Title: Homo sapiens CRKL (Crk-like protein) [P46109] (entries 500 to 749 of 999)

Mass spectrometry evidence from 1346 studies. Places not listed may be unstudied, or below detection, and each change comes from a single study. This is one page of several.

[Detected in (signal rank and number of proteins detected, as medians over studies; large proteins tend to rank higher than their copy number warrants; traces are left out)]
* T cells [#1400 of 3700 (7 studies, 680 to 2100)]
* LNCaP-abl cells [#990 of 1900 (1 study)]
* SK-MEL-147 cells [#2100 of 8000 (1 study)]
* SKOV3-IP1 cells [#1800 of 6300 (1 study)]
* luminal progenitor cells [#1800 of 5800 (1 study)]
* carotid atherosclerotic plaque [#1500 of 4400 (1 study)]
* intestine [#1200 of 2600 (1 study)]
* pericytes (Homo sapiens with Human immunodeficiency virus 1 with Severe acute respiratory syndrome coronavirus 2) [#1900 of 6500 (1 study)]
* NCI-H1650 cells [#1300 of 3300 (1 study)]
* temporal lobe [#1400 of 3800 (1 study)]
* brain microvascular endothelial cells [#1600 of 4900 (5 studies, 1400 to 1900)]
* keratinocytes [#1500 of 4100 (6 studies, 500 to 2600)]
* kidney tubulointerstitium [#1900 of 6800 (1 study)]
* LM3 cells [#1700 of 5300 (1 study)]
* subcutaneous adipose tissue [#1600 of 4800 (2 studies)]
* amygdala [#970 of 1700 (1 study)]
* neuroepithelial stem cells [#1300 of 3200 (1 study)]
* granulosa cells [#1600 of 4600 (3 studies, 1400 to 1900)]
* infrarenal aorta [#1100 of 2300 (1 study)]
* SD-1 cells [#1800 of 5700 (1 study)]
* glomeruli [#1500 of 4000 (2 studies, 1100 to 1900)]
* LN-229 cells [#1300 of 2900 (1 study)]
* germinal vesicle oocytes [#1800 of 6000 (1 study)]
* mature monocyte-derived dendritic cells (Homo sapiens with human herpesvirus 2) [#1500 of 3800 (1 study)]
* BLM cells [#2100 of 7700 (1 study)]
* MCF10A cells [#1800 of 5600 (9 studies, middle half 1500 to 1900)]
* gastric cancer cell lines [#2100 of 7500 (1 study)]
* MRC-5 cells (Homo sapiens with Simian adenovirus Y25 with Severe acute respiratory syndrome coronavirus 2) [#1800 of 5900 (1 study)]
* SK-N-SH cells [#1400 of 3300 (1 study)]
* surgical drain fluid [#990 of 1700 (1 study)]
* interventricular septum [#1800 of 5400 (1 study)]
* low-density neutrophils [#1400 of 3200 (1 study)]
* NCI-H23 cells [#1800 of 5400 (2 studies, 1500 to 2100)]
* AML blasts [#1800 of 5800 (2 studies, 1600 to 2000)]
* H9 embryonic stem cells [#1600 of 4600 (1 study)]
* neuroblastoma cells [#1300 of 2700 (2 studies, 920 to 1600)]
* dermal lymphatic endothelial cells [#1600 of 4600 (1 study)]
* RCC4 cells [#1900 of 6300 (1 study)]
* KMS-34 cells [#1700 of 4700 (1 study)]
* HT-1080 cells [#1700 of 5000 (5 studies, 1300 to 2200)]
* trophectoderm stem cells [#1300 of 3000 (1 study)]
* skin fibroblasts [#1600 of 4400 (7 studies, 680 to 2600)]
* DKFZ-BT66 cells [#1800 of 5700 (1 study)]
* blood [#1100 of 2200 (2 studies, 590 to 1700)]
* iris [#1300 of 2800 (1 study)]
* colon mucosa [#1500 of 3700 (4 studies, 1200 to 2100)]
* left ventricle myocardium [#1300 of 2700 (2 studies, 1200 to 1400)]
* muscle-tendon tissue [#1300 of 3000 (1 study)]
* IMR-32 cells [#1400 of 3200 (1 study)]
* coronary artery smooth muscle cells [#1500 of 3600 (2 studies, 1300 to 1600)]
* SCC61 cells [#1400 of 3300 (1 study)]
* U937 cells [#1800 of 5400 (6 studies, 1400 to 2700)]
* aortic endothelial cells [#1900 of 6100 (2 studies, 1800 to 2100)]
* brown adipocytes [#1400 of 3100 (1 study)]
* LNCaP cells [#1800 of 5000 (8 studies, middle half 1400 to 1900)]
* skin mast cells [#1400 of 2900 (1 study)]
* SW48 cells [#1500 of 3400 (1 study)]
* A549-ACE2 cells (Homo sapiens with Severe acute respiratory syndrome coronavirus 2) [#1900 of 5700 (3 studies, 1000 to 3000)]
* head and neck squamous cell carcinoma tumor [#2400 of 9200 (1 study)]
* ileum [#1500 of 3500 (1 study)]
* pancreatic cancer cells [#2100 of 7000 (2 studies, 880 to 3400)]
* HD-MB03 cells [#1700 of 4300 (2 studies, 1500 to 1800)]
* urothelial cells [#2200 of 7500 (1 study)]
* A-498 cells [#1800 of 5300 (2 studies, 1700 to 2000)]
* NCI-H660 cells [#2500 of 9500 (1 study)]
* thyroid [#1100 of 1900 (1 study)]
* RPTEC/TERT1 cells [#1500 of 3300 (2 studies, 1400 to 1500)]
* Burkitt lymphoma tumor [#1800 of 4900 (1 study)]
* urothelial cells (Homo sapiens with BK polyomavirus) [#2200 of 7500 (1 study)]
* colon organoids [#1500 of 3300 (3 studies, 1400 to 2000)]
* tear fluid [#1400 of 3100 (4 studies, 910 to 1700)]
* H1688 cells [#1200 of 2200 (1 study)]
* exocrine pancreas [#2000 of 5800 (2 studies, 1500 to 2400)]
* HPNE cells [#1800 of 4900 (1 study)]
* LS174T cells [#1800 of 4700 (2 studies, 1700 to 1800)]
* right ventricle myocardium [#1300 of 2600 (1 study)]
* SU-DIPGXIII cells [#1300 of 2600 (1 study)]
* DKFZ-BT40 cells [#1900 of 5600 (1 study)]
* HFFF2 cells (Homo sapiens with Human betaherpesvirus 5) [#2100 of 6800 (1 study)]
* NCI-H1975 cells [#1900 of 5500 (2 studies, 1800 to 2100)]
* OKF6/TERT1 cells [#1700 of 4100 (1 study)]
* A375R cells [#1900 of 5600 (1 study)]
* HFFF2 cells [#2100 of 6700 (1 study)]
* exocrine pancreas parenchyma [#2000 of 5900 (1 study)]
* dermis [#1300 of 2500 (2 studies, 1200 to 1400)]
* fibroblasts (Homo sapiens with Murine respirovirus) [#2200 of 7300 (1 study)]
* glomerulus [#1100 of 1900 (3 studies, 850 to 1200)]
* UM-UC-3 cells [#1700 of 4100 (2 studies, 1500 to 1800)]
* myoblasts (Homo sapiens with Zika virus) [#1500 of 3300 (1 study)]
* MDA-MB-231-LM2 cells [#2000 of 5600 (1 study)]
* lymph node [#1200 of 2000 (1 study)]
* ACHN cells [#1500 of 3400 (1 study)]
* BT40 cells [#1800 of 4600 (1 study)]
* kidney tubules [#1800 of 5000 (1 study)]
* drain fluid [#1000 of 1500 (1 study)]
* PANC-1 and stellate cell co-culture [#1200 of 2200 (1 study)]
* stem cell-derived cardiomyocyte aggregates [#1700 of 4000 (1 study)]
* prostate cancer cells [#2400 of 8400 (2 studies, 1200 to 3600)]
* UPMM2 cells [#1400 of 3000 (1 study)]
* retina [#1700 of 4100 (2 studies, 1400 to 1900)]
* placenta [#1200 of 2000 (2 studies, 700 to 1700)]
* A549-ACE2 cells (Homo sapiens with Severe acute respiratory syndrome-related coronavirus) [#2000 of 5700 (1 study)]
* right atrium [#1900 of 5200 (2 studies, 1600 to 2300)]
* MDA-MB-468 cells [#2100 of 6200 (4 studies, 1700 to 2400)]
* KYSE-270 cells [#2400 of 8300 (1 study)]
* epidermis [#1300 of 2300 (3 studies, 940 to 1400)]
* H4 neuroglioma cells [#1600 of 3500 (1 study)]
* LM2 cells [#2300 of 7400 (1 study)]
* 143B cells [#1800 of 4500 (1 study)]
* Ishikawa cells [#2000 of 5400 (2 studies, 930 to 3000)]
* soleus muscle [#1800 of 4700 (2 studies, 800 to 2900)]
* cervical squamous cell carcinoma cells [#2100 of 6300 (1 study)]
* GP2d cells [#2100 of 6200 (1 study)]
* 92-1 cells [#1500 of 2900 (1 study)]
* EBC-1 cells [#1900 of 5000 (2 studies, 1600 to 2200)]
* DAOY cells [#2100 of 5900 (2 studies, 1400 to 2700)]
* astrocytes [#1700 of 4000 (3 studies, 1100 to 2700)]
* SEM cells [#2400 of 8100 (1 study)]
* amniotic fluid [#1100 of 1800 (1 study)]
* myoblasts [#1400 of 2700 (2 studies, 1300 to 1500)]
* neutrophils [#1500 of 2900 (5 studies, 1200 to 1700)]
* liver [#1900 of 4700 (19 studies, middle half 1600 to 2300)]
* BT12 cells [#1300 of 2400 (1 study)]
* iPSC-derived macrophages [#1800 of 4500 (4 studies, 620 to 2200)]
* SK-BR-3 cells [#2100 of 5600 (3 studies, 900 to 2200)]
* triple-negative breast cancer cells [#1300 of 2300 (1 study)]
* circulating osteoprogenitor cells [#1500 of 2900 (1 study)]
* NCI-H292 cells [#2100 of 6000 (1 study)]
* NUGC cells [#1300 of 2200 (1 study)]
* meninges [#1400 of 2800 (2 studies, 1400 to 1500)]
* pancreatic stroma [#2000 of 5300 (1 study)]
* prostate [#1900 of 4700 (2 studies, 1400 to 2400)]
* podocytes [#1400 of 2400 (1 study)]
* A549 cells (Homo sapiens with Severe acute respiratory syndrome coronavirus 2) [#1800 of 4100 (4 studies, 1100 to 2000)]
* HPAC cells [#1400 of 2400 (3 studies, 1200 to 1600)]
* SK-N-SH cells (Homo sapiens with Severe acute respiratory syndrome coronavirus 2) [#1900 of 4600 (1 study)]
* olfactory bulb [#1600 of 3000 (2 studies, 1200 to 1900)]
* SK-MEL-2 cells [#2300 of 6600 (1 study)]
* urine [#1300 of 2000 (1 study)]
* pancreatic tumor epithelium [#1600 of 3200 (1 study)]
* anterior lens capsule [#2100 of 5500 (1 study)]
* fibroblasts [#2300 of 6800 (5 studies, 1900 to 2500)]
* foreskin fibroblasts [#1500 of 3000 (3 studies, 1500 to 2900)]
* HaCaT cells (Homo sapiens with Human alphaherpesvirus 1) [#2200 of 5800 (1 study)]
* macrophages [#1700 of 3600 (2 studies)]
* mural thrombus [#1200 of 1700 (1 study)]
* Hs 766T cells [#1300 of 2100 (1 study)]
* pericytes [#2300 of 6500 (1 study)]
* MCF7-TR cells [#1600 of 3100 (1 study)]
* differentiated neurons [#1600 of 3200 (1 study)]
* endothelial cells [#1900 of 4300 (1 study)]
* BT-20 cells [#2200 of 6000 (2 studies, 1500 to 2900)]
* A549-ACE2 cells [#2200 of 5700 (3 studies, 1100 to 3100)]
* meibomian gland carcinoma cells [#1800 of 3800 (1 study)]
* cytotrophoblast progenitor cells [#1500 of 2900 (1 study)]
* HPDE cells [#1400 of 2500 (1 study)]
* D283 Med cells [#2800 of 9600 (1 study)]
* Caki-1 cells [#1700 of 3400 (1 study)]
* CD4+ CAR-T cells [#2100 of 5100 (1 study)]
* adrenal medulla [#1400 of 2400 (1 study)]
* anus [#1500 of 2600 (1 study)]
* retinal pigment epithelium [#2400 of 7100 (1 study)]
* SCC13 cells [#1900 of 4400 (1 study)]
* rectal cancer [#1800 of 4000 (1 study)]
* mesenchymal stem cells [#2100 of 5400 (2 studies, 1600 to 2700)]
* colon submucosa/wall [#1600 of 3000 (1 study)]
* RH36 cells [#1900 of 4300 (1 study)]
* mammary epithelial and breast cancer cell lines [#1900 of 4300 (1 study)]
* bone marrow mesenchymal stem cells [#2200 of 5500 (2 studies, 2000 to 2300)]
* HPAF-II cells [#1800 of 3800 (2 studies, 1700 to 1900)]
* mesangial cells [#2400 of 6800 (1 study)]
* C-28/I2 cells [#1800 of 3800 (1 study)]
* ABC-1 cells [#1700 of 3300 (1 study)]
* metastatic pancreatic ductal adenocarcinoma tumor [#2500 of 7000 (1 study)]
* adipose tissue mast cells [#1600 of 3000 (1 study)]
* femoral artery [#1800 of 3600 (1 study)]
* MM6 cells [#2300 of 5900 (1 study)]
* B cells [#1600 of 2900 (3 studies, 1300 to 2600)]
* occipital artery [#1900 of 4200 (1 study)]
* kidney [#1800 of 3600 (6 studies, 800 to 2900)]
* THP-1 macrophages (Homo sapiens with Vaccinia virus) [#2500 of 7200 (1 study)]
* SUIT-2 cells [#1400 of 2300 (2 studies, 1300 to 1600)]
* colon [#2000 of 4400 (5 studies, 650 to 2200)]
* Mono-Mac-6 cells [#2300 of 6000 (1 study)]
* kidney cortex [#2400 of 6200 (1 study)]
* osteoblasts [#2600 of 7100 (1 study)]
* hepatic stellate cells [#2400 of 6400 (1 study)]
* PC-3 and PC-3M cells [#1600 of 2600 (1 study)]
* HepaRG cells [#1400 of 2200 (1 study)]
* CFPAC-1 cells [#1400 of 2100 (1 study)]
* PEO1 cells [#2400 of 6300 (1 study)]
* peripheral blood AML blasts [#2300 of 5500 (1 study)]
* myocardium [#1600 of 2800 (1 study)]
* brainstem [#2000 of 4000 (1 study)]
* A1847 cells [#2000 of 4400 (1 study)]
* KGN cells [#2000 of 4100 (3 studies, 1800 to 2500)]
* Tig120 fibroblasts [#1800 of 3500 (1 study)]
* CHME3 cells [#1900 of 3800 (1 study)]
* hepatocytes [#2000 of 4100 (7 studies, 1600 to 3100)]
* bone marrow mesenchymal progenitor cells [#1800 of 3500 (1 study)]
* HFF-1 cells (Homo sapiens with Monkeypox virus) [#1700 of 3000 (1 study)]
* CD8+ CAR-T cells [#2500 of 6400 (1 study)]
* UPMM3 cells [#1800 of 3200 (1 study)]
* iPSC-derived retinal pigment epithelium [#2700 of 7600 (1 study)]
* left atrium [#2300 of 5300 (1 study)]
* SW1710 cells [#1600 of 2500 (1 study)]
* tumor pericytes [#2400 of 5600 (1 study)]
* UPMD2 cells [#1800 of 3200 (1 study)]
* A549 cells (Homo sapiens with Influenza B virus) [#2300 of 5300 (1 study)]
* C3A cells [#1900 of 3400 (1 study)]
* HSC-6 cells [#1800 of 3200 (1 study)]
* A549 cells (Homo sapiens with Simian adenovirus Y25 with Severe acute respiratory syndrome coronavirus 2) [#2600 of 6400 (1 study)]
* Capan-2 cells [#1900 of 3600 (2 studies, 1500 to 2300)]
* SW1463 cells [#3000 of 8600 (1 study)]
* HEL cells [#2400 of 5500 (1 study)]
* placental villi (Homo sapiens with Zika virus) [#1800 of 3200 (1 study)]
* right atrial appendage [#2000 of 3900 (1 study)]
* pancreas [#1700 of 2600 (5 studies, 1200 to 2000)]
* NCI-H838 cells [#1800 of 3100 (1 study)]
* EGI-1 cells [#2500 of 5800 (1 study)]
* bone marrow plasma cells [#2100 of 3900 (1 study)]
* pheochromocytoma cells [#2000 of 3600 (1 study)]
* LNCaP AI cells [#2700 of 6700 (1 study)]
* HLE-B3 cells [#2300 of 4600 (1 study)]
* UMRC-2 cells [#1700 of 2400 (1 study)]
* A549-hACE2 cells [#2800 of 6700 (1 study)]
* OMM2.3 cells [#1900 of 3300 (1 study)]
* olfactory mucosa [#2000 of 3300 (1 study)]
* A549-hACE2 cells (Homo sapiens with Severe acute respiratory syndrome coronavirus 2) [#2800 of 6700 (1 study)]
* alveolar type 2 epithelial cells [#1700 of 2600 (1 study)]
* SK-HEP-1 cells [#2100 of 3600 (1 study)]
* esophageal epithelium [#1700 of 2500 (1 study)]
* visceral adipose tissue [#1700 of 2500 (1 study)]
* myotubes [#2000 of 3500 (2 studies, 1400 to 2700)]
* MelJuSo cells [#2400 of 5000 (2 studies, 2200 to 2600)]
* placental villi [#1900 of 3200 (1 study)]
* fibroblastic foci [#1800 of 2700 (1 study)]
* astrocytes (Homo sapiens with Severe acute respiratory syndrome coronavirus 2) [#2600 of 5600 (1 study)]
* H1975 cells [#1900 of 3000 (1 study)]
* adipose-derived stem cells [#1900 of 3100 (1 study)]
* skeletal muscle myotubes [#2000 of 3400 (2 studies, 1900 to 2200)]
* SCaBER cells [#2600 of 5400 (1 study)]
* induced hepatocytes [#2700 of 5900 (1 study)]
* endometrium [#2200 of 4000 (1 study)]
* fibroblasts (Homo sapiens with Human betaherpesvirus 5) [#2900 of 6900 (1 study)]
* kidney tubular epithelial cells [#3400 of 9200 (1 study)]
* hepatocyte spheroids [#2000 of 3100 (2 studies, 1800 to 2100)]
* ovarian carcinoma [#2400 of 4400 (1 study)]
* temporal artery [#2400 of 4200 (1 study)]
* MAST109 cells [#3400 of 8700 (1 study)]